# NUP205, Nuclear pore complex protein Nup205, Homo sapiens (entries 1 to 226 of 906)

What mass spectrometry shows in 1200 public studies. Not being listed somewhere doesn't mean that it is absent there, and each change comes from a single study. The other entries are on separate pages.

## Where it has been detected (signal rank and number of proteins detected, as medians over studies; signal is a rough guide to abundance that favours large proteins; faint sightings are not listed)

  Huh7 xenograft tumor (Homo sapiens with Mus musculus)	#88 of 4400 (1 study)
  MEL202 R625G-DEG cells	#160 of 7900 (1 study)
  cervical squamous cell carcinoma cells	#150 of 6300 (1 study)
  1BR3-hTERT cells	#170 of 7400 (1 study)
  SNU-C5 cells (Homo sapiens with Escherichia coli)	#210 of 9100 (1 study)
  HBLAK cells	#110 of 2400 (1 study)
  SW1710 cells	#120 of 2500 (1 study)
  Burkitt lymphoma tumor	#180 of 4900 (1 study)
  SNU-C5 cells	#230 of 8000 (1 study)
  CuFi-5 cells	#160 of 3700 (1 study)
  LM2 cells	#220 of 7400 (1 study)
  MCF7 and T47D cells	#230 of 7400 (1 study)
  regulatory T cells	#150 of 3100 (1 study)
  K029A cells	#220 of 6600 (1 study)
  293T cells	#200 of 5400 (2 studies, 100 to 300)
  conventional CD4+ T cells	#150 of 3000 (1 study)
  ovarian clear cell carcinoma cells	#220 of 6100 (1 study)
  MDA-MB-231-LM2 cells	#220 of 5600 (1 study)
  iPSC-derived neural cells	#270 of 8300 (1 study)
  Huh7 cells (Homo sapiens with MERS coronavirus)	#250 of 6900 (1 study)
  D283 Med cells	#300 of 9600 (1 study)
  iPSC-derived neuronal cells	#280 of 7600 (1 study)
  A549 cells (Homo sapiens with Human adenovirus C serotype 5)	#240 of 5600 (1 study)
  dentate gyrus	#230 of 4900 (1 study)
  N/TERT-1 keratinocytes	#270 of 6900 (1 study)
  lung alveoli	#140 of 1700 (1 study)
  VM-Cub-1 cells	#170 of 2400 (1 study)
  RT-112 cells	#180 of 2600 (1 study)
  iPS cells	#200 of 3400 (5 studies, 190 to 1300)
  acute myeloid leukemia cells	#230 of 4300 (1 study)
  OCI-Ly1 cells	#320 of 7900 (1 study)
  NALM-6 cells	#330 of 8100 (1 study)
  293T cells (Homo sapiens with Severe acute respiratory syndrome coronavirus 2)	#320 of 7600 (1 study)
  KBM-7 cells	#320 of 7500 (1 study)
  TEX cells	#310 of 6800 (1 study)
  embryonic stem cells	#330 of 7100 (6 studies, 25 to 1800)
  GSC456 glioblastoma stem cells	#340 of 7000 (1 study)
  Hep3B2.1-7 cells	#330 of 6600 (1 study)
  RH36 cells	#270 of 4300 (1 study)
  Huh1 cells	#320 of 5900 (2 studies, 240 to 400)
  TIG-3 cells	#340 of 6700 (1 study)
  bladder cancer cell lines	#290 of 4900 (1 study)
  naive pluripotent stem cells	#280 of 4300 (1 study)
  A549 cells (Homo sapiens with Simian adenovirus Y25 with Severe acute respiratory syndrome coronavirus 2)	#350 of 6400 (1 study)
  CD3+ T cells	#250 of 3100 (1 study)
  1321N1 cells	#470 of 11000 (1 study)
  Ewing sarcoma xenograft tumors (Homo sapiens with Mus musculus)	#340 of 5600 (1 study)
  UM-UC-3 cells	#300 of 4100 (2 studies, 94 to 500)
  PNT1A cells	#340 of 5300 (1 study)
  testis	#360 of 5700 (1 study)
  T2 cells	#330 of 4700 (1 study)
  CD34+ bone marrow cells	#310 of 4100 (1 study)
  Panc 10.05 cells	#360 of 5500 (1 study)
  SNU-423 cells	#400 of 6600 (1 study)
  osteosarcoma cells	#420 of 7100 (1 study)
  lymphoblastoid cells	#300 of 3600 (2 studies, 290 to 320)
  urothelial tumoroids	#310 of 3800 (1 study)
  fibroblasts (Homo sapiens with Human betaherpesvirus 5)	#420 of 6900 (1 study)
  JJN-3 cells	#470 of 8400 (1 study)
  embryoid bodies	#430 of 7200 (1 study)
  Huh7 cells (Homo sapiens with SARS coronavirus)	#410 of 6500 (1 study)
  giant cell tumor of bone cells	#440 of 7000 (1 study)
  intracellular in epithelial cells (Pseudomonas aeruginosa with Homo sapiens)	#340 of 4200 (1 study)
  proximal tubular epithelial cells	#420 of 6400 (1 study)
  urothelial cells (Homo sapiens with BK polyomavirus)	#460 of 7500 (1 study)
  iPSC-derived podocytes	#310 of 3400 (1 study)
  GP2d cells	#420 of 6200 (1 study)
  cultured cancer cells	#500 of 8300 (1 study)
  urothelial cells	#470 of 7500 (1 study)
  NCI-H929 cells	#510 of 8500 (1 study)
  renal proximal tubular epithelial cells (Homo sapiens with BK polyomavirus)	#480 of 7500 (1 study)
  JSQ-3 cells	#320 of 3300 (1 study)
  renal proximal tubular epithelial cells	#490 of 7500 (1 study)
  OVCAR-8 cells	#440 of 6000 (3 studies, 56 to 1500)
  NCI-H1568 cells	#480 of 7200 (1 study)
  low-grade serous ovarian cancer cells	#330 of 3400 (1 study)
  prostate tumor orthograft (Homo sapiens with Mus musculus)	#320 of 3000 (1 study)
  HCCLM3 cells	#450 of 5800 (1 study)
  KYSE-270 cells	#530 of 8300 (1 study)
  HL-60 cells	#430 of 5400 (5 studies, 250 to 1400)
  HSMM-C3 cells	#380 of 4100 (1 study)
  iPSC-derived cardiac cells	#510 of 6800 (1 study)
  LNCaP AI cells	#510 of 6700 (1 study)
  urothelial tumor cells	#380 of 3700 (1 study)
  A549-hACE2 cells (Homo sapiens with Severe acute respiratory syndrome coronavirus 2)	#510 of 6700 (1 study)
  MOLT-4 cells	#470 of 5600 (2 studies, 440 to 500)
  SF188 cells	#330 of 2800 (1 study)
  A-498 cells	#460 of 5300 (2 studies, 440 to 480)
  A549-hACE2 cells	#520 of 6700 (1 study)
  placenta barrier model	#560 of 7000 (1 study)
  Flp-In T-REx 293 cells	#610 of 8300 (1 study)
  stem cell-derived cerebral organoids	#510 of 5600 (1 study)
  HFFF2 cells (Homo sapiens with Human betaherpesvirus 5)	#580 of 6800 (1 study)
  nasal mucosa	#440 of 4000 (1 study)
  peripheral blood mononuclear cells	#540 of 5900 (5 studies, 180 to 3400)
  SU.86.86 cells	#630 of 7900 (1 study)
  THP-1 macrophages (Homo sapiens with Vaccinia virus)	#610 of 7200 (1 study)
  LS180 cells	#760 of 11000 (1 study)
  pancreatic ductal adenocarcinoma xenograft (Homo sapiens with Mus musculus)	#390 of 2800 (1 study)
  ML-2 cells	#560 of 5800 (1 study)
  A549 cells (Homo sapiens with Influenza B virus)	#560 of 5300 (1 study)
  ACHN cells	#450 of 3400 (1 study)
  lentoid bodies	#730 of 8700 (1 study)
  U1 cells (Homo sapiens with Human immunodeficiency virus 1)	#630 of 6400 (1 study)
  GAMG cells	#660 of 7000 (2 studies, 630 to 700)
  Caki-1 cells	#460 of 3400 (1 study)
  PLB-985 cells	#630 of 5900 (1 study)
  SQ20B cells	#470 of 3200 (1 study)
  COR-L24 cells	#770 of 8500 (1 study)
  tumor pericytes	#620 of 5600 (1 study)
  H226 cells	#470 of 3100 (1 study)
  RD cells	#740 of 7700 (2 studies, 460 to 1000)
  dermal lymphatic endothelial cells	#580 of 4600 (1 study)
  T-REx-293 cells	#710 of 7100 (2 studies, 560 to 870)
  NCI-H660 cells	#830 of 9500 (1 study)
  OMM2.3 cells	#490 of 3300 (1 study)
  AML blasts	#650 of 5800 (2 studies, 330 to 970)
  CD34+ hematopoietic stem/progenitor cells	#720 of 7000 (1 study)
  liver sinusoidal endothelial cells	#710 of 6800 (1 study)
  WM239A cells	#730 of 7200 (1 study)
  RS4;11 cells	#660 of 5800 (1 study)
  osteoblasts	#730 of 7100 (1 study)
  TT cells	#790 of 8100 (1 study)
  HPAF-II cells	#510 of 3400 (2 studies, 180 to 850)
  craniopharyngioma	#530 of 3600 (1 study)
  MCF7-TR cells	#500 of 3100 (1 study)
  Caki-2 cells	#510 of 3300 (1 study)
  C-28/I2 cells	#560 of 3800 (1 study)
  bone marrow plasma cells	#630 of 4900 (2 studies, 350 to 920)
  SW1990 cells	#760 of 7000 (1 study)
  cancer cell lines	#750 of 6900 (2 studies, 290 to 1200)
  SK-N-BE(2) cells (Homo sapiens with Human alphaherpesvirus 3)	#680 of 5600 (1 study)
  pleura	#680 of 5500 (1 study)
  liver metastasis	#760 of 7000 (1 study)
  fibroblasts (Homo sapiens with Murine respirovirus)	#780 of 7300 (1 study)
  KG-1 cells	#710 of 6000 (1 study)
  MEG-01 cells	#780 of 7300 (2 studies, 280 to 1300)
  RKO cells	#660 of 5200 (9 studies, middle half 550 to 880)
  myospheres	#460 of 2500 (1 study)
  gastric cancer cell lines	#800 of 7500 (1 study)
  OV231 cells	#790 of 7200 (1 study)
  fibroblasts (Homo sapiens with human cytomegalovirus)	#760 of 6600 (1 study)
  kidney tubular epithelial cells	#900 of 9200 (1 study)
  peripheral blood leukemia cells	#710 of 5600 (3 studies, 420 to 770)
  SaOS-2 cells	#700 of 5400 (2 studies, 680 to 710)
  HaCaT cells (Homo sapiens with Human alphaherpesvirus 1)	#720 of 5800 (1 study)
  LS1034 cells	#840 of 7900 (1 study)
  MDA-MB-435 cells	#430 of 2000 (1 study)
  peripheral blood AML blasts	#710 of 5500 (1 study)
  neuroblastoma cells	#590 of 3800 (1 study)
  NB1 cells	#880 of 8300 (2 studies, 220 to 1500)
  A549-ACE2 cells	#720 of 5700 (3 studies, 690 to 2100)
  valve interstitial cells	#850 of 7600 (1 study)
  fibroblasts	#820 of 7000 (4 studies, 660 to 950)
  exocrine pancreas parenchyma	#750 of 5900 (1 study)
  CD4+ CAR-T cells	#700 of 5100 (1 study)
  HFFF-TERT fibroblasts (Homo sapiens with human cytomegalovirus)	#750 of 5800 (1 study)
  RC-K8 cells	#870 of 7800 (1 study)
  Huh7 cells	#830 of 7000 (12 studies, middle half 320 to 1000)
  Expi293F cells	#580 of 3400 (1 study)
  DKFZ-BT66 cells	#750 of 5700 (1 study)
  MDA-MB-468 cells	#740 of 5600 (5 studies, 260 to 1300)
  colorectal cancer organoids	#780 of 6200 (3 studies, 440 to 1700)
  A549 cells (Homo sapiens with Influenza A virus)	#840 of 7100 (4 studies, 550 to 1300)
  SCaBER cells	#740 of 5400 (1 study)
  CD8+ CAR-T cells	#800 of 6400 (1 study)
  bone marrow leukemic blasts	#470 of 2200 (1 study)
  endothelial cells	#660 of 4300 (1 study)
  organotypic epidermis	#830 of 6700 (1 study)
  LN-229 cells	#540 of 2900 (1 study)
  iPSC-derived retinal pigment epithelium	#890 of 7600 (1 study)
  prostate cancer cells	#940 of 8400 (2 studies, 50 to 1800)
  glioma stem cells	#860 of 7000 (3 studies, 790 to 1300)
  A673 cells	#790 of 5900 (2 studies, 520 to 1100)
  MRC-5 cells (Homo sapiens with Simian adenovirus Y25 with Severe acute respiratory syndrome coronavirus 2)	#800 of 5900 (1 study)
  sperm	#600 of 3300 (8 studies, middle half 510 to 750)
  A549-ACE2 cells (Homo sapiens with Severe acute respiratory syndrome coronavirus 2)	#780 of 5700 (3 studies, 640 to 2100)
  CD8+ T cells	#540 of 2600 (3 studies, 140 to 1300)
  PSN1 cells	#990 of 8900 (1 study)
  induced pluripotent stem cells	#870 of 7000 (20 studies, middle half 430 to 1200)
  H4 cells	#750 of 5100 (1 study)
  high-grade glioma	#710 of 4600 (1 study)
  451Lu cells	#670 of 4000 (1 study)
  synovial membrane	#890 of 7000 (1 study)
  EOL-1 cells	#810 of 5900 (1 study)
  iPSC-derived astrocytes (Homo sapiens with JC polyomavirus)	#930 of 7600 (1 study)
  naive B cells	#620 of 3300 (2 studies, 140 to 1100)
  SCC13 cells	#710 of 4400 (1 study)
  OCI-AML5 cells	#830 of 5900 (1 study)
  SW480 cells	#850 of 6100 (8 studies, middle half 640 to 1100)
  ME-1 cells	#820 of 5800 (1 study)
  SKM-1 cells	#840 of 6000 (1 study)
  Hs 578T cells	#820 of 5600 (2 studies, 430 to 1200)
  MelJuSo cells	#770 of 5000 (2 studies, 710 to 840)
  UT-7 cells	#840 of 5900 (1 study)
  mesangial cells	#910 of 6800 (1 study)
  JeKo-1 cells	#830 of 5500 (1 study)
  SD-1 cells	#850 of 5700 (1 study)
  HPNE cells	#800 of 4900 (1 study)
  Mono-Mac-6 cells	#880 of 6000 (1 study)
  hepatocyte-like cells	#650 of 3300 (1 study)
  iPSC-derived midbrain progenitor cells	#930 of 6700 (1 study)
  cultured breast cell line	#950 of 6900 (1 study)
  PL-21 cells	#870 of 5700 (1 study)
  ChiPS4 cells	#720 of 3900 (1 study)
  UPMD2 cells	#660 of 3200 (1 study)
  LM3 cells	#850 of 5300 (1 study)
  OE33 cells	#790 of 4600 (2 studies, 670 to 910)
  SK-MEL-28 cells	#980 of 7000 (2 studies, 890 to 1100)
  mesenchymal stem cells	#820 of 4800 (4 studies, 340 to 1600)
  Ishikawa cells	#980 of 6800 (1 study)
  T-ALL cells	#1000 of 7500 (1 study)
  trophectoderm-like cells	#1100 of 8600 (1 study)
  SK-MEL-239 cells	#810 of 4700 (1 study)
  HEK293T cells	#860 of 5300 (45 studies, middle half 590 to 1500)
  K562 cells	#910 of 5900 (24 studies, middle half 350 to 1400)
  HFFF-TERT fibroblasts	#990 of 6900 (2 studies, 790 to 1200)
  HFFF-TERT fibroblasts (Homo sapiens with Vaccinia virus)	#1000 of 6900 (2 studies, 770 to 1200)
  iPSC-derived myoblasts	#910 of 5700 (1 study)
  CD4+CCR6+ T cells	#850 of 5000 (1 study)
  MM6 cells	#930 of 5900 (1 study)
  HaCaT cells	#920 of 5800 (5 studies, 700 to 1800)
  U2OS cells	#840 of 4800 (20 studies, middle half 430 to 1500)
  SW620 cells	#860 of 5000 (6 studies, 410 to 1600)
  SW480 and SW620 cells	#730 of 3700 (1 study)
  HMC3 cells	#1100 of 8100 (2 studies, 1000 to 1100)